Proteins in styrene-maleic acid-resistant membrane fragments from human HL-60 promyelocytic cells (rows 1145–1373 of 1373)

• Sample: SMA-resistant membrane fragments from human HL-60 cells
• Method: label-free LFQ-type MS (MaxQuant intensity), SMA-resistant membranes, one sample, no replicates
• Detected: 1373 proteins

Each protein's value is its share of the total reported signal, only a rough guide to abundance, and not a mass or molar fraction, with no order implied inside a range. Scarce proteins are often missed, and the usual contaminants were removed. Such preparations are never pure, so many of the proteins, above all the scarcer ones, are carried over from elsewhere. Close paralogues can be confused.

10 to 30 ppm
• A0A5C2G943 (IGL c560_light_IGKV1-5_IGKJ3)
• A0A5C2GFF3 (IG c1142_heavy_IGHV3-73_IGHD3-22_IGHJ4)
• A8K719 (Core-binding factor subunit beta)
• ACADVL (Very long-chain specific acyl-CoA dehydrogenase, mitochondrial); annotated in: mitochondrion
• ACAT1 (Acetyl-CoA acetyltransferase, mitochondrial); annotated in: mitochondrion
• ACOT8 (Acyl-coenzyme A thioesterase 8); annotated in: peroxisome
• ACP3 (Prostatic acid phosphatase); annotated in: secreted and cell membrane
• ACSL4 (Long-chain-fatty-acid--CoA ligase 4); annotated in: mitochondrion and peroxisome
• ADSL (Adenylosuccinate lyase)
• AHNAK (Neuroblast differentiation-associated protein AHNAK); annotated in: nucleus
• AK2 (Adenylate kinase 2, mitochondrial); annotated in: mitochondrion
• AMY1A/AMY1C/AMY1B/… (Alpha-amylase 1A); annotated in: secreted
• ANXA7 (Annexin A7)
• AP1S1 (AP-1 complex subunit sigma-1A); annotated in: Golgi and cytoplasmic vesicle membrane
• API5 (Apoptosis inhibitor 5); annotated in: nucleus and cytoplasm
• APOD (Apolipoprotein D); annotated in: secreted
• APP (Amyloid-beta precursor protein); annotated in: cell membrane and membrane
• ARF5 (ADP-ribosylation factor 5); annotated in: Golgi and cytoplasm
• ARF6 (ADP-ribosylation factor 6); annotated in: cytoplasm and cytosol
• ARL1 (ADP-ribosylation factor-like protein 1); annotated in: Golgi and membrane
• ARL6IP5 (PRA1 family protein 3); annotated in: endoplasmic reticulum and cell membrane
• ARRB1 (Beta-arrestin-1); annotated in: cytoplasm and nucleus
• ATAD1 (Outer mitochondrial transmembrane helix translocase); annotated in: mitochondrion and peroxisome
• ATP2A3 (Sarcoplasmic/endoplasmic reticulum calcium ATPase 3); annotated in: nucleus and endoplasmic reticulum
• ATP5IF1 (ATPase inhibitor, mitochondrial); annotated in: mitochondrion
• ATP5ME (ATP synthase F(0) complex subunit e, mitochondrial); annotated in: mitochondrion
• ATP5MF-PTCD1 (Pentatricopeptide repeat-containing protein 1, mitochondrial)
• ATP6V1E1 (V-type proton ATPase subunit E 1); annotated in: apical cell membrane and cytoplasmic vesicle
• BASP1 (Brain acid soluble protein 1); annotated in: cell membrane and cell projection
• BRI3BP (BRI3-binding protein); annotated in: mitochondrion
• BTK (Tyrosine-protein kinase BTK); annotated in: cytoplasm and cell membrane
• C9orf78 (Splicing factor C9orf78); annotated in: nucleus and chromosome
• CAPG (Macrophage-capping protein); annotated in: nucleus and cytoplasm
• CAPZA2 (F-actin-capping protein subunit alpha-2)
• CARHSP1 (Calcium-regulated heat-stable protein 1); annotated in: cytoplasm and p-body
• CDK11B/CDK11A (Cyclin-dependent kinase 11B); annotated in: cytoplasm and nucleus
• CFAP20 (Cilia- and flagella-associated protein 20); annotated in: nucleus and cytoplasm
• CHMP4B (Charged multivesicular body protein 4b); annotated in: cytoplasm and cytosol
• COL1A2 (Collagen alpha-2(I) chain); annotated in: secreted and extracellular space
• COMT (Catechol O-methyltransferase); annotated in: cytoplasm and cell membrane
• CRKL (Crk-like protein)
• CSTF3 (Cleavage stimulation factor subunit 3); annotated in: nucleus
• CTR9 (RNA polymerase-associated protein CTR9 homolog); annotated in: nucleus
• CTSC (Dipeptidyl peptidase 1); annotated in: lysosome
• CUSTOS (Protein CUSTOS); annotated in: nucleus
• DENR (Density-regulated protein); annotated in: cytoplasm
• DERA (Deoxyribose-phosphate aldolase); annotated in: cytoplasm and cytoplasmic granule
• DHCR24 (Delta(24)-sterol reductase); annotated in: endoplasmic reticulum and Golgi
• DNAJC2 (DnaJ homolog subfamily C member 2); annotated in: nucleus and cytoplasm
• DPP3 (Dipeptidyl peptidase 3); annotated in: cytoplasm and cytosol
• EDC3 (Enhancer of mRNA-decapping protein 3); annotated in: cytoplasm and p-body
• EDC4 (Enhancer of mRNA-decapping protein 4); annotated in: cytoplasm and p-body
• EDF1 (Endothelial differentiation-related factor 1); annotated in: cytoplasm and nucleus
• EEA1 (Early endosome antigen 1); annotated in: cytoplasm and early endosome membrane
• EFHD2 (EF-hand domain-containing protein D2); annotated in: membrane raft
• EIF3J (Eukaryotic translation initiation factor 3 subunit J); annotated in: cytoplasm
• EIF4G1 (Eukaryotic translation initiation factor 4 gamma 1); annotated in: cytoplasm and nucleus
• ELMO1 (Engulfment and cell motility protein 1); annotated in: cytoplasm and cell membrane
• EMD (Emerin); annotated in: nucleus
• EPB41L2 (Band 4.1-like protein 2); annotated in: cytoplasm and cytoskeleton
• EPPK1 (Epiplakin); annotated in: cytoplasm and cytoskeleton
• ERP44 (Endoplasmic reticulum resident protein 44); annotated in: endoplasmic reticulum
• ESYT1 (Extended synaptotagmin-1); annotated in: endoplasmic reticulum and cell membrane
• ETF1 (Eukaryotic peptide chain release factor subunit 1); annotated in: cytoplasm
• ETFB (Electron transfer flavoprotein subunit beta); annotated in: mitochondrion
• EXOSC3 (Exosome complex component RRP40); annotated in: cytoplasm and nucleus
• FAF1 (FAS-associated factor 1); annotated in: nucleus
• FAF2 (FAS-associated factor 2); annotated in: cytoplasm and lipid droplet
• FLII (Protein flightless-1 homolog); annotated in: nucleus and cytoplasm
• GALK1 (Galactokinase)
• GATAD2A (Transcriptional repressor p66-alpha); annotated in: nucleus and chromosome
• GFPT1 (Glutamine--fructose-6-phosphate aminotransferase [isomerizing] 1)
• GLRX (Glutaredoxin-1); annotated in: cytoplasm
• GNAO1 (Guanine nucleotide-binding protein G(o) subunit alpha); annotated in: cell membrane and membrane
• GPALPP1 (GPALPP motifs-containing protein 1)
• GRWD1 (Glutamate-rich WD repeat-containing protein 1); annotated in: nucleus and nucleolus
• GTF3C5 (General transcription factor 3C polypeptide 5); annotated in: nucleus
• GYS1 (Glycogen [starch] synthase, muscle)
• HCFC1 (Host cell factor 1)
• HMGB3 (High mobility group protein B3); annotated in: nucleus and chromosome
• HMGCS1 (Hydroxymethylglutaryl-CoA synthase, cytoplasmic); annotated in: cytoplasm
• HMGN1 (Non-histone chromosomal protein HMG-14); annotated in: nucleus and cytoplasm
• HMGN5 (High mobility group nucleosome-binding domain-containing protein 5); annotated in: nucleus
• HTATSF1 (17S U2 SnRNP complex component HTATSF1); annotated in: nucleus and chromosome
• IGF2BP3 (Insulin-like growth factor 2 mRNA-binding protein 3); annotated in: nucleus and cytoplasm
• IK (Protein Red); annotated in: nucleus and nucleoplasm
• IL36G (Interleukin-36 gamma); annotated in: cytoplasm and secreted
• KAT7 (Histone acetyltransferase KAT7); annotated in: nucleus and chromosome
• KCNAB2 (Voltage-gated potassium channel subunit beta-2); annotated in: cytoplasm and membrane
• KERA (Keratocan); annotated in: secreted and extracellular space
• KIF5B (Kinesin-1 heavy chain); annotated in: cytoplasm and cytoskeleton
• KRI1 (Protein KRI1 homolog)
• KTN1 (Kinectin); annotated in: endoplasmic reticulum
• LETM1 (Mitochondrial proton/calcium exchanger protein); annotated in: mitochondrion
• LSM14A (Protein LSM14 homolog A); annotated in: cytoplasm and p-body
• LSM6 (U6 snRNA-associated Sm-like protein LSm6); annotated in: cytoplasm and nucleus
• LYPLA1 (Acyl-protein thioesterase 1); annotated in: cytoplasm and cell membrane
• M0QYT0 (RRM domain-containing protein)
• MAD2L1 (Mitotic spindle assembly checkpoint protein MAD2A); annotated in: nucleus and chromosome
• MAP4K4 (non-specific serine/threonine protein kinase)
• MRGBP (MRG/MORF4L-binding protein); annotated in: nucleus
• MRPL1 (Large ribosomal subunit protein uL1m); annotated in: mitochondrion
• MRPL13 (Large ribosomal subunit protein uL13m); annotated in: mitochondrion
• MRPL21 (Large ribosomal subunit protein bL21m); annotated in: mitochondrion
• MRPL32 (Large ribosomal subunit protein bL32m); annotated in: mitochondrion
• MRPL39 (Large ribosomal subunit protein mL39); annotated in: mitochondrion
• MRPL47 (Large ribosomal subunit protein uL29m); annotated in: mitochondrion
• MT1X/MT1M/MT1G (Metallothionein-1X)
• NAMPT (Nicotinamide phosphoribosyltransferase); annotated in: nucleus and cytoplasm
• NARS1 (Asparagine--tRNA ligase, cytoplasmic); annotated in: cytoplasm
• NCOA5 (Nuclear receptor coactivator 5); annotated in: nucleus
• NDUFB7 (NADH dehydrogenase [ubiquinone] 1 beta subcomplex subunit 7); annotated in: mitochondrion
• NEDD8 (Ubiquitin-like protein NEDD8); annotated in: nucleus
• NEU2 (Sialidase-2); annotated in: cytoplasm and cytosol
• NSFL1C (NSFL1 cofactor p47); annotated in: nucleus and Golgi
• NUMA1
• NUP58 (Nucleoporin p58/p45); annotated in: nucleus and nuclear pore complex
• OCIAD1 (OCIA domain-containing protein 1); annotated in: endosome
• OPA1 (Dynamin-like GTPase OPA1, mitochondrial); annotated in: mitochondrion
• OSTF1 (Osteoclast-stimulating factor 1); annotated in: cytoplasm
• OSTM1 (Osteopetrosis-associated transmembrane protein 1); annotated in: lysosome
• P2RX4 (P2X purinoceptor 4); annotated in: cell membrane and lysosome
• PDCD4 (Programmed cell death protein 4); annotated in: nucleus and cytoplasm
• PDCD6 (Programmed cell death protein 6); annotated in: endoplasmic reticulum and cytoplasmic vesicle
• PDIA5 (Protein disulfide-isomerase A5); annotated in: endoplasmic reticulum
• PDLIM7 (PDZ and LIM domain protein 7); annotated in: cytoplasm and cytoskeleton
• PFKP (ATP-dependent 6-phosphofructokinase, platelet type); annotated in: cytoplasm
• PHF10 (PHD finger protein 10); annotated in: nucleus
• PLIN3 (Perilipin-3); annotated in: lipid droplet and endosome membrane
• PPP1R12A (Protein phosphatase 1 regulatory subunit 12A); annotated in: cytoplasm and cytoskeleton
• PPP3CA (Protein phosphatase 3 catalytic subunit alpha); annotated in: cytoplasm and cell membrane
• PRDX3 (Thioredoxin-dependent peroxide reductase, mitochondrial); annotated in: mitochondrion and cytoplasm
• PRH1 (Salivary acidic proline-rich phosphoprotein 1/2); annotated in: secreted
• PRPF4 (U4/U6 small nuclear ribonucleoprotein Prp4); annotated in: nucleus
• PRRC2C (Protein PRRC2C); annotated in: cytoplasm and stress granule
• PSMB4 (Proteasome subunit beta type-4); annotated in: cytoplasm and nucleus
• PSMD11 (26S proteasome non-ATPase regulatory subunit 11); annotated in: nucleus and cytoplasm
• PSME1 (Proteasome activator complex subunit 1)
• PSME3 (Proteasome activator complex subunit 3); annotated in: nucleus and cytoplasm
• PTPN1 (Tyrosine-protein phosphatase non-receptor type 1); annotated in: endoplasmic reticulum
• PTPRG (Receptor-type tyrosine-protein phosphatase gamma); annotated in: membrane
• PTRH2 (Peptidyl-tRNA hydrolase 2, mitochondrial); annotated in: mitochondrion
• RAB32 (Ras-related protein Rab-32); annotated in: mitochondrion and cytoplasmic vesicle
• RAB44 (Ras-related protein Rab-44); annotated in: cell membrane
• RAE1 (mRNA export factor RAE1); annotated in: cytoplasm and nucleus
• RALB (Ras-related protein Ral-B); annotated in: cell membrane and midbody
• RBPJ (Recombining binding protein suppressor of hairless); annotated in: nucleus and cytoplasm
• RECK (Reversion-inducing cysteine-rich protein with Kazal motifs); annotated in: cell membrane
• RFC4 (Replication factor C subunit 4); annotated in: nucleus
• RP2 (Protein XRP2); annotated in: cell membrane and cell projection
• RPRD1B (Regulation of nuclear pre-mRNA domain-containing protein 1B); annotated in: nucleus
• RRM1 (Ribonucleoside-diphosphate reductase large subunit); annotated in: cytoplasm
• RSRC1 (Serine/Arginine-related protein 53); annotated in: nucleus and cytoplasm
• RTF2 (Replication termination factor 2); annotated in: chromosome
• SCAF4 (SR-related and CTD-associated factor 4); annotated in: nucleus
• SDR9C7 (Short-chain dehydrogenase/reductase family 9C member 7); annotated in: cytoplasm
• SEC22B (Vesicle-trafficking protein SEC22b); annotated in: endoplasmic reticulum and Golgi
• SEC31A (Protein transport protein Sec31A); annotated in: cytoplasm and cytoplasmic vesicle
• SEC62 (Translocation protein SEC62); annotated in: endoplasmic reticulum
• SEH1L (Nucleoporin SEH1); annotated in: chromosome and centromere
• SF3A2 (Splicing factor 3A subunit 2); annotated in: nucleus
• SLC16A1 (Monocarboxylate transporter 1); annotated in: cell membrane and basolateral cell membrane
• SMAP2 (Stromal membrane-associated protein 2); annotated in: cytoplasm
• SMARCA4 (SWI/SNF-related matrix-associated actin-dependent regulator of chromatin subfamily A member 4); annotated in: nucleus
• SNRNP40 (U5 small nuclear ribonucleoprotein 40 kDa protein); annotated in: nucleus
• SPTLC1 (Serine palmitoyltransferase 1); annotated in: endoplasmic reticulum
• SQOR (Sulfide:quinone oxidoreductase, mitochondrial); annotated in: mitochondrion
• STX4 (Syntaxin-4); annotated in: cell membrane and cell projection
• SURF4 (Surfeit locus protein 4); annotated in: endoplasmic reticulum and Golgi
• SYK (Tyrosine-protein kinase SYK); annotated in: cell membrane and cytoplasm
• TAOK3 (Serine/threonine-protein kinase TAO3); annotated in: cytoplasm and cell membrane
• TBCB (Tubulin-folding cofactor B); annotated in: cytoplasm and cytoskeleton
• TFAM (Transcription factor A, mitochondrial); annotated in: mitochondrion
• TGOLN2 (Trans-Golgi network integral membrane protein 2); annotated in: cell membrane and Golgi
• TMED2 (Transmembrane emp24 domain-containing protein 2); annotated in: cytoplasmic vesicle membrane and cytoplasmic vesicle
• TMX4 (Thioredoxin-related transmembrane protein 4); annotated in: nucleus and endoplasmic reticulum
• TOMM70 (Mitochondrial import receptor subunit TOM70); annotated in: mitochondrion
• TRIP6 (Thyroid receptor-interacting protein 6); annotated in: cytoplasm and cytoskeleton
• TUBA1A/TUBA3D/TUBA3C (Tubulin alpha-1A chain); annotated in: cytoplasm and cytoskeleton
• TUBA1C (Tubulin alpha-1C chain); annotated in: cytoplasm and cytoskeleton
• U2AF1/U2AF1L4 (Splicing factor U2AF 35 kDa subunit); annotated in: nucleus
• UBE2I (SUMO-conjugating enzyme UBC9); annotated in: nucleus and cytoplasm
• UBE2V1 (Ubiquitin-conjugating enzyme E2 variant 1); annotated in: nucleus
• UQCRH (Cytochrome b-c1 complex subunit 6, mitochondrial); annotated in: mitochondrion
• VAC14 (Protein VAC14 homolog); annotated in: endosome membrane and microsome membrane
• VAMP2 (Vesicle-associated membrane protein 2); annotated in: cytoplasmic vesicle and secretory vesicle
• VPS26B (Vacuolar protein sorting-associated protein 26B); annotated in: cytoplasm and membrane
• VPS29 (Vacuolar protein sorting-associated protein 29); annotated in: cytoplasm and membrane
• WASHC4 (WASH complex subunit 4); annotated in: early endosome
• XPNPEP1 (Xaa-Pro aminopeptidase 1); annotated in: cytoplasm and cytosol
• XPO1 (Exportin-1); annotated in: cytoplasm and nucleus
• ZMPSTE24 (CAAX prenyl protease 1 homolog); annotated in: endoplasmic reticulum and nucleus
• ZMYND8 (Zinc finger MYND-type containing 8)

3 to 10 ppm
• APPL1 (DCC-interacting protein 13-alpha); annotated in: early endosome membrane and nucleus
• ARHGAP25 (Rho GTPase-activating protein 25)
• ATP13A1 (Endoplasmic reticulum transmembrane helix translocase); annotated in: endoplasmic reticulum
• ATP6V1G1 (V-type proton ATPase subunit G 1); annotated in: apical cell membrane
• CMPK1 (UMP-CMP kinase); annotated in: nucleus and cytoplasm
• CORO1B (Coronin-1B); annotated in: cytoplasm and cytoskeleton
• CPOX (Oxygen-dependent coproporphyrinogen-III oxidase, mitochondrial); annotated in: mitochondrion
• CST4 (Cystatin-S); annotated in: secreted
• DCTN1 (Dynactin subunit 1); annotated in: cytoplasm and cytoskeleton
• DDX47 (Probable ATP-dependent RNA helicase DDX47); annotated in: nucleus and nucleolus
• EIF2AK2 (Interferon-induced, double-stranded RNA-activated protein kinase); annotated in: cytoplasm and nucleus
• EIF2B1 (Translation initiation factor eIF2B subunit alpha); annotated in: cytoplasm and cytosol
• GOT2 (Aspartate aminotransferase, mitochondrial); annotated in: mitochondrion and cell membrane
• LANCL1 (Glutathione S-transferase LANCL1); annotated in: cytoplasm and cell membrane
• MACF1 (Microtubule-actin cross-linking factor 1, isoforms 1/2/3/4/5); annotated in: cytoplasm and cytoskeleton
• MRPL43 (Large ribosomal subunit protein mL43); annotated in: mitochondrion
• MRPS22 (Small ribosomal subunit protein mS22); annotated in: mitochondrion
• MRPS35 (Small ribosomal subunit protein mS35); annotated in: mitochondrion
• MSH2 (DNA mismatch repair protein Msh2); annotated in: nucleus and chromosome
• NAA10 (N-alpha-acetyltransferase 10); annotated in: cytoplasm and nucleus
• NIT2 (Omega-amidase NIT2); annotated in: cytoplasm
• PRKAR2A (cAMP-dependent protein kinase type II-alpha regulatory subunit); annotated in: cytoplasm and cell membrane
• PRKCA (Protein kinase C alpha type); annotated in: cytoplasm and cell membrane
• PUS1 (Pseudouridylate synthase 1 homolog); annotated in: mitochondrion and nucleus
• RECQL (ATP-dependent DNA helicase Q1); annotated in: nucleus
• RFC5 (Replication factor C subunit 5); annotated in: nucleus
• RPP30 (Ribonuclease P protein subunit p30); annotated in: nucleus and nucleolus
• RTF1 (RNA polymerase-associated protein RTF1 homolog); annotated in: nucleus and nucleoplasm
• SEC23A (Protein transport protein Sec23A); annotated in: cytoplasmic vesicle and copii-coated vesicle membrane
• SNTB1 (Beta-1-syntrophin); annotated in: cell membrane and sarcolemma
• SRP68 (Signal recognition particle subunit SRP68); annotated in: cytoplasm and nucleus
• UBAC2 (Ubiquitin-associated domain-containing protein 2); annotated in: endoplasmic reticulum
• USP7 (Ubiquitin carboxyl-terminal hydrolase 7); annotated in: nucleus and cytoplasm
• VTI1B (Vesicle transport through interaction with t-SNAREs homolog 1B); annotated in: early endosome membrane and late endosome membrane
• YTHDF2 (YTH domain-containing family protein 2); annotated in: cytoplasm and cytosol
• ZC3HAV1 (Zinc finger CCCH-type antiviral protein 1); annotated in: cytoplasm and nucleus